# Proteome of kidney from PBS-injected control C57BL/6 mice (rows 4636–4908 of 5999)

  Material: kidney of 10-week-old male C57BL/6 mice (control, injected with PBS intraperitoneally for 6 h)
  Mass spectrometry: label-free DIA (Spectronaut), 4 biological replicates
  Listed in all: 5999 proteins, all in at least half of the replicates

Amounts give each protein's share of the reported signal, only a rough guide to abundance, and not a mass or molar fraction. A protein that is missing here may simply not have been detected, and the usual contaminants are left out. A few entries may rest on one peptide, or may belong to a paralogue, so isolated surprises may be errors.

Rank	Gene	Accession	Abundance (ppm)	Detected in
4636	Iqsec1	Q8R0S2	5.2	4/4
4637	Gtpbp4	Q99ME9	5.2	4/4
4638	Nos3	P70313	5.2	4/4
4639	Chordc1	Q9D1P4	5.2	4/4
4640	St14	P56677	5.2	4/4
4641	Acot6	Q32Q92	5.2	4/4
4642	Fut11	Q8BHC9	5.2	4/4
4643	Fam13a	Q8BGI4	5.2	4/4
4644	Cog4	Q8R1U1	5.2	4/4
4645	Dync2h1	Q45VK7	5.2	4/4
4646	Sult1b1	Q9QWG7	5.2	4/4
4647	Gem	P55041	5.2	4/4
4648	Qtrt2	B8ZXI1	5.1	4/4
4649	Acsm3	Q3UNX5	5.1	4/4
4650	Tprn	A2AI08	5.1	4/4
4651	Tmem231	Q3U284	5.1	4/4
4652	Ttc4	Q8R3H9	5.1	4/4
4653	Selenos	Q9BCZ4	5.1	4/4
4654	H2ac4/H2ac6/H2ac7/…	C0HKE1	5.1	4/4
4655	Zc3h18	Q0P678	5.1	4/4
4656	Atg10	Q8R1P4	5.1	4/4
4657	Srpk1	O70551	5.1	4/4
4658	Ncoa2	Q61026	5.1	4/4
4659	Grtp1	Q9D3N8	5.1	4/4
4660	Srebf2	Q3U1N2	5.1	4/4
4661	Cdc23	Q8BGZ4	5.1	4/4
4662	Nat10	Q8K224	5.1	4/4
4663	TCAIM	Q66JZ4	5.1	4/4
4664	Chchd1	Q9CQA6	5.1	4/4
4665	Coil	Q5SU73	5.1	4/4
4666	Lama2	Q60675	5.1	4/4
4667	Lyrm7	Q9DA03	5.1	4/4
4668	Ctso	Q8BM88	5.1	4/4
4669	Gtpbp6	Q3U6U5	5.1	4/4
4670	Rc3h2	P0C090	5.1	4/4
4671	Vps41	Q5KU39	5	4/4
4672	Tecpr1	Q80VP0	5	4/4
4673	Iws1	Q8C1D8	5	4/4
4674	Jmjd6	Q9ERI5	5	4/4
4675	Snx15	Q91WE1	5	4/4
4676	Xab2	Q9DCD2	5	4/4
4677	Gosr2	O35166	5	4/4
4678	Spats2	Q8K1N4	5	4/4
4679	Dnajc2	P54103	5	4/4
4680	Rpf2	Q9JJ80	5	4/4
4681	Smarcb1	Q9Z0H3	5	4/4
4682	Nmt1	O70310	5	4/4
4683	Nol9	Q3TZX8	5	4/4
4684	Ctnnbl1	Q9CWL8	5	4/4
4685	Trrap	Q80YV3	5	4/4
4686	Mtcl1	Q3UHU5	5	4/4
4687	Znf445	Q8R2V3	5	4/4
4688	Serpina10	Q8R121	5	4/4
4689	Tle3	Q08122	5	4/4
4690	Depdc7	Q91WS7	5	4/4
4691	Ankib1	Q6ZPS6	4.9	4/4
4692	Apba3	O88888	4.9	4/4
4693	Tor1a	Q9ER39	4.9	4/4
4694	Pex39	Q9D727	4.9	4/4
4695	Mrpl9	Q99N94	4.9	4/4
4696	Bop1	P97452	4.9	4/4
4697	Saal1	Q9D2C2	4.9	4/4
4698	Rmdn2	Q8BSE0	4.9	4/4
4699	Ube4b	Q9ES00	4.9	4/4
4700	Kl	O35082	4.9	4/4
4701	Tmem63b	Q3TWI9	4.9	4/4
4702	Ttpa	Q8BWP5	4.9	4/4
4703	Fmo5	P97872	4.9	4/4
4704	Fmn1	Q05860	4.9	4/4
4705	Tmem176a	Q9DCS1	4.9	4/4
4706	Lemd3	Q9WU40	4.9	4/4
4707	Nudcd3	Q8R1N4	4.9	4/4
4708	Ttn	A2ASS6	4.9	4/4
4709	Dbr1	Q923B1	4.9	4/4
4710	Kifap3	P70188	4.9	4/4
4711	Csmd1	Q923L3	4.9	4/4
4712	Rrm2b	Q6PEE3	4.9	4/4
4713	Ccdc25	Q78PG9	4.9	4/4
4714	Lcorl	Q3U285	4.9	4/4
4715	Tbc1d23	Q8K0F1	4.9	4/4
4716	Ireb2	Q811J3	4.9	4/4
4717	Hsd17b7	O88736	4.8	4/4
4718	Igf2bp2	Q5SF07	4.8	4/4
4719	Cfap206	Q6PE87	4.8	4/4
4720	C1s1	Q8CG14	4.8	4/4
4721	Bco2	Q99NF1	4.8	4/4
4722	Smg9	Q9DB90	4.8	4/4
4723	Cnnm3	Q32NY4	4.8	4/4
4724	Coa6	Q8BGD8	4.8	4/4
4725	Ftcd	Q91XD4	4.8	4/4
4726	Bnip3l	Q9Z2F7	4.8	4/4
4727	Hnf1b	P27889	4.8	4/4
4728	Mindy3	Q9CV28	4.8	4/4
4729	Itgam	P05555	4.8	4/4
4730	Rps14	P62264	4.8	4/4
4731	Bsdc1	Q80Y55	4.8	4/4
4732	Dhcr7	O88455	4.8	4/4
4733	Snx33	Q4VAA7	4.8	4/4
4734	Trmt1	Q3TX08	4.8	4/4
4735	Txndc15	Q6P6J9	4.8	4/4
4736	Fam76a	Q922G2	4.8	4/4
4737	Tspan31	Q9CQ88	4.8	4/4
4738	Efemp2	Q9WVJ9	4.8	4/4
4739	Dhrsx	Q8VBZ0	4.8	4/4
4740	P18524	P18524	4.7	4/4
4741	Atg12	Q9CQY1	4.7	4/4
4742	Adrb1	P34971	4.7	4/4
4743	Rpp30	O88796	4.7	4/4
4744	H2-Eb1	P04231	4.7	4/4
4745	Camlg	P49070	4.7	4/4
4746	Ptgis	O35074	4.7	4/4
4747	Cldn4	O35054	4.7	4/4
4748	Serpine2	Q07235	4.7	4/4
4749	Stxbp5	Q8K400	4.7	4/4
4750	Nsun4	Q9CZ57	4.7	4/4
4751	Masp1	P98064	4.7	4/4
4752	Gtf3c5	Q8R2T8	4.7	4/4
4753	Pom121	Q8K3Z9	4.7	4/4
4754	Ddx18	Q8K363	4.7	4/4
4755	Fam83h	Q148V8	4.7	4/4
4756	Ptpro	E9Q612	4.7	4/4
4757	Commd8	Q9CZG3	4.7	4/4
4758	Trim12a	Q99PQ1	4.7	4/4
4759	Add2	Q9QYB8	4.6	4/4
4760	Rxrb	P28704	4.6	4/4
4761	Fbxw11	Q5SRY7	4.6	4/4
4762	Nectin3	Q9JLB9	4.6	4/4
4763	Atp9b	P98195	4.6	4/4
4764	Pigh	Q5M9N4	4.6	3/4
4765	Mtmr3	Q8K296	4.6	4/4
4766	RO60	O08848	4.6	4/4
4767	Sec22a	Q8BH47	4.6	4/4
4768	Ugt2b17	P17717	4.6	4/4
4769	Rpia	P47968	4.6	4/4
4770	Trub1	Q8C0D0	4.6	4/4
4771	Cnot9	Q9JKY0	4.6	4/4
4772	Eral1	Q9CZU4	4.6	3/4
4773	Q9DAY5	Q9DAY5	4.6	4/4
4774	Thrsp	Q62264	4.6	3/4
4775	Tsen34	Q8BMZ5	4.6	4/4
4776	Pbxip1	Q3TVI8	4.6	4/4
4777	Smad4	P97471	4.6	4/4
4778	Q8C5K5	Q8C5K5	4.6	4/4
4779	Bcl2l2	P70345	4.6	4/4
4780	Ints7	Q7TQK1	4.6	4/4
4781	Mical1	Q8VDP3	4.6	4/4
4782	Trappc6b	Q9D289	4.5	4/4
4783	Sirt4	Q8R216	4.5	4/4
4784	Tnpo2	Q99LG2	4.5	4/4
4785	Tmem35a	Q9D328	4.5	4/4
4786	Jak1	P52332	4.5	4/4
4787	Pnpla2	Q8BJ56	4.5	4/4
4788	Tamm41	Q3TUH1	4.5	4/4
4789	Ap5s1	Q9D742	4.5	4/4
4790	Galnt3	P70419	4.5	4/4
4791	Nosip	Q9D6T0	4.5	4/4
4792	Pcid2	Q8BFV2	4.5	4/4
4793	Specc1	Q5SXY1	4.5	4/4
4794	Mtfr1	Q99MB2	4.5	4/4
4795	Tp53bp1	P70399	4.5	4/4
4796	Zbtb20	Q8K0L9	4.5	4/4
4797	B3galnt1	Q920V1	4.5	4/4
4798	Eps8l1	Q8R5F8	4.5	4/4
4799	Svs5	P30933	4.5	4/4
4800	C2	P21180	4.5	4/4
4801	Vav2	Q60992	4.5	4/4
4802	Ttc7b	E9Q6P5	4.4	4/4
4803	Kank4	Q6P9J5	4.4	4/4
4804	Anxa9	Q9JHQ0	4.4	4/4
4805	Rpe	Q8VEE0	4.4	4/4
4806	Rexo2	Q9D8S4	4.4	4/4
4807	Zfyve1	Q810J8	4.4	4/4
4808	Edc4	Q3UJB9	4.4	4/4
4809	Cc2d1a	Q8K1A6	4.4	3/4
4810	Cdh13	Q9WTR5	4.4	4/4
4811	Cnot11	Q9CWN7	4.4	4/4
4812	C8g	Q8VCG4	4.4	4/4
4813	Ppwd1	Q8CEC6	4.4	4/4
4814	Kcnj1	O88335	4.4	4/4
4815	Naa38	Q9D2U5	4.4	4/4
4816	Pitpnm1	O35954	4.4	4/4
4817	Ctif	Q6PEE2	4.4	4/4
4818	Shb	Q6PD21	4.4	4/4
4819	Bag4	Q8CI61	4.4	2/4
4820	Pla2r1	Q62028	4.4	4/4
4821	Pip5k1a	P70182	4.4	4/4
4822	Tmco3	Q8BH01	4.4	4/4
4823	Pcnt	P48725	4.3	4/4
4824	Pomgnt2	Q8BW41	4.3	4/4
4825	Dop1b	Q3UHQ6	4.3	4/4
4826	Pin4	Q9CWW6	4.3	4/4
4827	Dcun1d3	Q8K0V2	4.3	4/4
4828	Map2k3	O09110	4.3	4/4
4829	Ptgr1	Q91YR9	4.3	4/4
4830	Pik3r2	O08908	4.3	4/4
4831	Rft1	Q8C3B8	4.3	4/4
4832	Ccser2	Q3UHI0	4.3	4/4
4833	Dab2ip	Q3UHC7	4.3	4/4
4834	Armh3	Q6PD19	4.3	4/4
4835	Ube3b	Q9ES34	4.3	4/4
4836	Pde4dip	Q80YT7	4.3	4/4
4837	Ttc39c	Q8VE09	4.3	4/4
4838	F5	O88783	4.3	4/4
4839	Ehbp1l1	Q99MS7	4.3	4/4
4840	Dsg2	O55111	4.3	4/4
4841	Retn	Q99P87	4.3	4/4
4842	Nabp1/Nabp2	Q8BGW5	4.3	4/4
4843	Rnf20	Q5DTM8	4.2	4/4
4844	Pgs1	Q8BHF7	4.2	4/4
4845	Mrfap1	Q9CQL7	4.2	4/4
4846	Elmo1	Q8BPU7	4.2	4/4
4847	Dpp9	Q8BVG4	4.2	4/4
4848	Dhdds	Q99KU1	4.2	4/4
4849	Pgm2l1	Q8CAA7	4.2	4/4
4850	Fnbp4	Q6ZQ03	4.2	4/4
4851	Pcbp4	P57724	4.2	4/4
4852	Atxn3	Q9CVD2	4.2	4/4
4853	Grn	P28798	4.2	4/4
4854	Tor1b	Q9ER41	4.2	4/4
4855	Rbck1	Q9WUB0	4.2	4/4
4856	Anapc2	Q8BZQ7	4.2	4/4
4857	Zkscan1	Q8BGS3	4.2	4/4
4858	Abca13	Q5SSE9	4.2	4/4
4859	Ctdsp1	P58466	4.2	4/4
4860	Pigl	Q5SX19	4.2	4/4
4861	Ptpn12	P35831	4.2	4/4
4862	Msrb3	Q8BU85	4.2	4/4
4863	Nmt2	O70311	4.2	4/4
4864	Abcc6	Q9R1S7	4.2	4/4
4865	Tcea3	P23881	4.2	4/4
4866	Brd2	Q7JJ13	4.2	4/4
4867	Ubac2	Q8R1K1	4.2	4/4
4868	Top3b	Q9Z321	4.2	4/4
4869	Anks3	Q9CZK6	4.2	4/4
4870	Tcf25	Q8R3L2	4.2	4/4
4871	Zfp36l1	P23950	4.2	3/4
4872	Ap4s1	Q9WVL1	4.2	4/4
4873	Helb	Q6NVF4	4.2	4/4
4874	Troap	B7ZNG4	4.1	3/4
4875	Rcor1	Q8CFE3	4.1	4/4
4876	Parp4	E9PYK3	4.1	4/4
4877	Rasa2	P58069	4.1	4/4
4878	Gulp1	Q8K2A1	4.1	4/4
4879	Tmem63a	Q91YT8	4.1	4/4
4880	Kiaa0319l	Q8K135	4.1	4/4
4881	Osbpl10	S4R1M9	4.1	4/4
4882	Msto1	Q2YDW2	4.1	4/4
4883	Soat1	Q61263	4.1	4/4
4884	Pten	O08586	4.1	4/4
4885	Ikbip	Q9DBZ1	4.1	4/4
4886	Derpc	P0CG14	4.1	4/4
4887	Ccn2	P29268	4.1	4/4
4888	Fbxl8	Q8CIG9	4.1	4/4
4889	Xrn1	P97789	4.1	4/4
4890	Nfix	P70257	4.1	4/4
4891	Atp2c1	Q80XR2	4.1	4/4
4892	Dusp28	Q8BTR5	4.1	4/4
4893	Arhgef28	P97433	4.1	4/4
4894	Cyb5r2	Q3KNK3	4.1	4/4
4895	Atg4a	Q8C9S8	4.1	4/4
4896	Dnmt1	P13864	4.1	4/4
4897	Pogz	Q8BZH4	4.1	4/4
4898	Ctcf	Q61164	4.1	4/4
4899	Als2	Q920R0	4.1	4/4
4900	Akap13	E9Q394	4.1	4/4
4901	Lpl	P11152	4.1	4/4
4902	Aldh18a1	Q9Z110	4.1	4/4
4903	Odf2	A3KGV1	4.1	4/4
4904	Sts	P50427	4.1	4/4
4905	B3gat3	P58158	4.1	4/4
4906	Maf1	Q9D0U6	4.1	4/4
4907	Rrp1	P56183	4	4/4
4908	Igf2bp1	O88477	4	4/4